== Homo sapiens UGT1A8 – UDP-glucuronosyltransferase 1A8 ==

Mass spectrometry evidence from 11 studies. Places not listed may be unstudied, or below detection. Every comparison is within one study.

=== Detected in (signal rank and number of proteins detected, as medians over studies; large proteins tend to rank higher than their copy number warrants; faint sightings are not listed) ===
  HT-29 cells | #2500 of 9100 (3 studies, 210 to 3000)
  intestinal organoid monolayers (Homo sapiens with microbial community) | #2900 of 6300 (1 study)
  urinary bladder | #2700 of 4600 (1 study)
  colon goblet cells | #3500 of 6800 (1 study)
  patient-derived tumoroids | #3600 of 6600 (1 study)
  colon organoids | #4000 of 7400 (1 study)
  HCCLM3 cells | #3800 of 5800 (1 study)

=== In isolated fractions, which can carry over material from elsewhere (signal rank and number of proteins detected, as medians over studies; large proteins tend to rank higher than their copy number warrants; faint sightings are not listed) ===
  glioblastoma cells, mitochondria-associated membranes | #250 of 7500 (1 study)

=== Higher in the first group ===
  differentiated cells vs stem cells [differentiated epithelial cells of human colon organoids grown in vitro vs stem cells of human colon organoids grown in vitro]: 1.6x (n=3)
  LIN28B siRNA vs non-targeting control siRNA [human Daoy medulloblastoma cells]: 1.9x (n=3)

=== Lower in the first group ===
  25 µM mitragynine (24 h) vs DMSO vehicle [human HT-29 colorectal adenocarcinoma cells]: quantified only in vehicle control (n=5)
  50 µM mitragynine (24 h) vs DMSO vehicle [human HT-29 colorectal adenocarcinoma cells]: 2.4x (n=5)

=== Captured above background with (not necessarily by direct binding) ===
  x-alk-IAA probe with UV vs DMSO vehicle [neutravidin pull-downs of clicked probe-labeled proteins from human epithelial cancer cells]: 45x (n=4)
  x-alk-IAA probe with UV vs without UV [neutravidin pull-downs of clicked probe-labeled proteins from human epithelial cancer cells]: 25x (n=4)